== Chchd1 Small ribosomal subunit protein mS37 in Mus musculus ==

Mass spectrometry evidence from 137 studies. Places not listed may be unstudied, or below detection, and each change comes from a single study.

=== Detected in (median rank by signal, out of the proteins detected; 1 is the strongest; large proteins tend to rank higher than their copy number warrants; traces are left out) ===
  pancreatic cancer organoids [#910 of 5100 (1 study)]
  pancreatic cancer cells [#1800 of 7100 (1 study)]
  pancreatic epithelial cells [#1600 of 5400 (1 study)]
  intestinal epithelial cells [#2000 of 7300 (1 study)]
  spinal cord stem cell cultures [#2100 of 7700 (1 study)]
  brown adipose tissue [#1900 of 6000 (5 studies, 1300 to 3000)]
  heart [#2000 of 4400 (13 studies, middle half 1700 to 2500)]
  lung adenocarcinoma cells [#2300 of 5500 (1 study)]
  muscle-tendon junction [#1900 of 3400 (1 study)]
  hepatocytes [#2900 of 6600 (3 studies, 1700 to 4100)]
  small cell lung cancer cells [#2700 of 5700 (1 study)]
  astrocytes [#3000 of 6800 (2 studies, 2400 to 3600)]
  intestinal crypts [#2300 of 4100 (1 study)]
  hepatoma cells [#3400 of 8600 (1 study)]
  heart left ventricle [#2400 of 4200 (1 study)]
  stomach [#3300 of 7700 (1 study)]
  retina [#2900 of 6100 (2 studies, 2000 to 3800)]
  colon (Mus musculus with Citrobacter rodentium) [#2600 of 4700 (1 study)]
  glomerulus [#3200 of 7400 (2 studies, 2700 to 3700)]
  left atrium [#2800 of 5500 (1 study)]
  left ventricle [#2600 of 4900 (3 studies, 2300 to 2800)]
  liver-recruited macrophages [#2600 of 4600 (1 study)]
  right ventricle [#2700 of 5000 (2 studies, 2400 to 3100)]
  muscle stem cells [#3200 of 6900 (1 study)]
  embryonic stem cells [#2800 of 5000 (9 studies, middle half 2100 to 4100)]
  colon [#3400 of 7400 (2 studies, 3100 to 3700)]
  CD4+ T cells [#3100 of 6100 (3 studies, 2300 to 5400)]
  immortalized bone marrow-derived macrophages [#3200 of 6300 (1 study)]
  liver [#3100 of 6000 (24 studies, middle half 2700 to 3500)]
  J774A.1 cells [#3100 of 5900 (1 study)]
  GT1-7 cells [#2500 of 3700 (1 study)]
  kidney [#3300 of 6700 (7 studies, 2500 to 4500)]
  intestine [#3600 of 7800 (2 studies, 3100 to 4100)]
  mIMCD3 cells [#3100 of 5400 (1 study)]
  cultured microglia [#3500 of 7000 (1 study)]
  skeletal muscle [#2900 of 4600 (5 studies, 1400 to 3600)]
  soleus muscle [#2800 of 4200 (1 study)]
  cerebral cortex [#3400 of 6300 (1 study)]
  diaphragm [#3400 of 6100 (1 study)]
  subcutaneous adipose tissue [#3500 of 6200 (2 studies, 2200 to 4700)]
  embryonic fibroblasts [#4000 of 8200 (5 studies, 2100 to 4600)]
  primary myoblasts [#3200 of 5000 (2 studies, 2700 to 3600)]
  proximal colon [#3400 of 5900 (1 study)]
  RAW264.7 cells [#3400 of 5700 (2 studies)]
  distal colon [#3600 of 6000 (1 study)]
  blood progenitor cells [#4200 of 8300 (1 study)]
  right atrium [#3400 of 5500 (1 study)]
  calvarial osteoblasts [#3200 of 4800 (1 study)]
  hippocampal neurons [#4200 of 8000 (1 study)]
  Hoxb8 progenitor cells [#3300 of 4800 (1 study)]
  ileum [#3700 of 6100 (1 study)]
  mast cells [#3900 of 6600 (1 study)]
  visceral adipose tissue [#4500 of 8700 (1 study)]
  BV-2 cells [#4000 of 6200 (3 studies, 2300 to 4100)]
  CD8+ T cells [#4400 of 7400 (4 studies, 4000 to 4900)]
  somites [#4600 of 7800 (1 study)]
  anterior presomitic mesoderm [#4700 of 7800 (1 study)]
  colon epithelial cells [#4600 of 7300 (2 studies, 4500 to 4800)]
  brain [#4800 of 7500 (3 studies, 2300 to 5000)]
  cardiac outflow tract [#4300 of 6200 (1 study)]
  spleen [#5000 of 8300 (5 studies, 3700 to 5700)]
  kidney tubules [#4500 of 6600 (1 study)]
  cortical neurons [#4900 of 7300 (2 studies, 4100 to 5700)]
  gonadal white adipocytes [#5200 of 7600 (1 study)]
  posterior presomitic mesoderm [#5100 of 7400 (1 study)]
  neuroblastoma tumor [#5600 of 8200 (2 studies, 4200 to 7000)]

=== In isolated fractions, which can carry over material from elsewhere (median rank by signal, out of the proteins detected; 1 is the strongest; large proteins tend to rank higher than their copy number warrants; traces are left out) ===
  kidney, nuclear extract [#770 of 7200 (1 study)]
  heart, mitochondria [#350 of 1300 (1 study)]
  liver, nuclear extract [#1100 of 6500 (1 study)]

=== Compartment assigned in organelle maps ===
  mitochondrion [E14TG2a cells]

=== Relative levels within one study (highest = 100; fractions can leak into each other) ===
  cultured microglia 100, BV-2 cells 70, microglia 7
  fractions of neural stem cells: nucleus 100, whole 84, cytosol 44
  fractions of 4T1 cells: motile vesicles 100, blebbisomes 36, 2800 g pellet 20, large extracellular vesicles 3

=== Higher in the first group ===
  activated vs naive, in primary B cells from mouse lymph nodes: 1.6x (n=3)
  LPS and IL-4 (24 h) vs naive, in CD19+ B cells sorted from lymph nodes of adult C57BL/6 mice: 1.6x (n=3)
  anti-CD40 + IL-4 (40 h) vs naive, in B cells purified from lymph nodes of adult C57BL/6 mice: 1.9x (n=3)
  anti-IgM (40 h) vs naive, in B cells purified from lymph nodes of adult C57BL/6 mice: 1.9x (n=3)
  anti-IgM + anti-CD40 (40 h) vs naive, in B cells purified from lymph nodes of adult C57BL/6 mice: 1.8x (n=3)
  anti-IgM + anti-CD40 + IL-4 (40 h) vs naive, in B cells purified from lymph nodes of adult C57BL/6 mice: 1.9x (n=3)
  anti-IgM + IL-4 (40 h) vs naive, in B cells purified from lymph nodes of adult C57BL/6 mice: 2x (n=3)
  CD3/CD28 stimulation for 48 h vs not stimulated, Foxk1 knockout, in CD8+ T cells from wild-type mice: 3.8x (n=4)
  Lonp1 siRNA knockdown (48 h) vs non-targeting siRNA, in immortalized mouse embryonic fibroblasts: quantified only in LONP1 KD (n=3)
  Lrpprc knockout vs control, in Percoll-purified mitochondria from hearts of mice: 1.6x (n=3)
  Lrrc58 siRNA A vs scramble siRNA, in primary hepatocytes isolated from mouse liver, cultured: 1.3x (n=5)
  LPS (6 h) vs untreated, in MARCKS knockout cells, in immortalized mouse macrophages with CRISPR MARCKS knockout: 1.9x (n=3)
  wild-type Citrobacter rodentium infection vs uninfected, in intestinal epithelial cells isolated from the colon of mice: 1.4x (n=2)
  4 weeks vs 1 week of age, in kidney of C57BL/6J mice: 1.6x (n=10)
  liver-specific Lonp1 knockout vs wild type, in liver of mice: 2.5x (n=3)
  voluntary wheel running vs sedentary, female mice at ZT16, in quadriceps muscle of young mice: 1.5x (n=3)
  cold (5 °C) vs thermoneutral (30 °C), 3 weeks, in subcutaneous white adipose tissue of male C57BL/6J mice: 4.2x (n=5)

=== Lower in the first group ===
  cold (6 °C) for 7 days vs thermoneutrality (30 °C), in crude mitochondrial fraction from brown adipose tissue of adult mice: 1.7x (n=3)
  Emc3 knockout vs floxed control, in brown adipose tissue of mice: 2.5x (n=3)
  Usp30 knockout vs wild type, IL-2 maintained, in in vitro activated cytotoxic T lymphocytes from mouse, maintained in IL-2: 38x (n=4)
  Usp30 knockout vs wild type, both restimulated with anti-CD3 for 4.5 h, in in vitro activated cytotoxic T lymphocytes from mouse, maintained in IL-2: 24x (n=4)
  Usp30 knockout vs wild type, both restimulated with anti-CD3 for 4.5 h plus cycloheximide, in in vitro activated cytotoxic T lymphocytes from mouse, maintained in IL-2: 22x (n=4)
  dTAG-V1 (24 h) vs DMSO, in ZFP143-FKBP knock-in E14 mouse embryonic stem cells: 3.1x (n=4)
  epiblast-like cells (48 h differentiation) vs naive embryonic stem cells, both wild type, in epiblast-like cells differentiated for 48 h from mouse J1 embryonic stem cells vs naive mouse J1 embryonic stem cells cultured in 2i/LIF: 3.3x (n=3)
  Ssbp1 knockout vs control, in ultrapure mitochondria isolated from hearts of 11-week-old mice: 1.8x (n=5)
  Ssbp1 knockout vs control, in ultrapure mitochondria isolated from hearts of 17-week-old mice: 1.8x (n=5)
  AAV wild-type Rbm20 vs PBS, in wild-type mice, in hearts of mice: 1.4x (n=4)
  DEN-induced tumor vs nontumor tissue of DEN-treated mice, in mitochondria isolated from liver of adult C3H/HeJ mice: 1.5x (n=9)
  IMT vs vehicle, both on a chow diet, in liver tissue of adult male C57BL/6N mice on a chow diet: 7.3x (n=3)
  IMT vs vehicle, both on a high-fat diet, in liver tissue of adult male C57BL/6N mice on a high-fat diet: 10x (n=3)
  IMT vs vehicle, both on a chow diet, in ultrapure mitochondria isolated from liver of adult male C57BL/6N mice on a chow diet: 6.3x (n=3)
  IMT vs vehicle, both on a high-fat diet, in ultrapure mitochondria isolated from liver of adult male C57BL/6N mice on a high-fat diet: 6.4x (n=3)
  postnatal day 5 vs day 2, in oocytes isolated from mouse ovaries: 1.7x (n=6)
  Psmb7 knockout vs ROSA control knockout, both stimulated with LPS, in RAW264.7-Dox-Cas9 mouse macrophage cells with Cas9 induced by doxycycline: 1.5x (n=3)
  CAG-TFAM overexpression vs control, in skeletal muscle of C57BL/6N mice: 3.1x (n=4)

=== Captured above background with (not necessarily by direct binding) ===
  doxycycline-induced V2 complementation vs no doxycycline, in BiCAP GFP-trap pull-downs of FAM134B1-Venus fragment complexes from C2C12 myotubes: 3.3x (n=4)
  FAM134B1/FAM134B2 complex pull-down vs uninduced control, in BiCAP GFP-trap pull-downs of FAM134B1-Venus fragment complexes from C2C12 myotubes: 4.3x (n=4)

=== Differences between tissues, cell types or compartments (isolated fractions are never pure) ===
  MoVes vs small EVs, in extracellular vesicles from mouse 4T1 breast cancer cells: quantified only in MoVes (n=3)
  MoVes vs large EVs, in extracellular vesicles from mouse 4T1 breast cancer cells: 31x higher (n=3)
  kidney vs liver, ZT7, in Mus musculus nuclear extract: 1.9x higher (n=3)
  lung vs liver, ZT7, in Mus musculus nuclear extract: 3.1x lower (n=3)
  lung vs liver, ZT10, in Mus musculus nuclear extract: 4.1x lower (n=3)
  nucleus vs cytosol, in mouse neural stem cells: 2x higher (n=4)
  tendon vs central muscle, in soleus muscle of mice, dissected into parts: 11x lower (n=4)

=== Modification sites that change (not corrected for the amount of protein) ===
  S100 phosphorylation (Q9CQA6): HBSS starvation (1 h) vs fed DMEM, in ULK1-re-expressing cells, in ULK1/ULK2 double knockout mouse embryonic fibroblasts: 1.9x higher (n=5)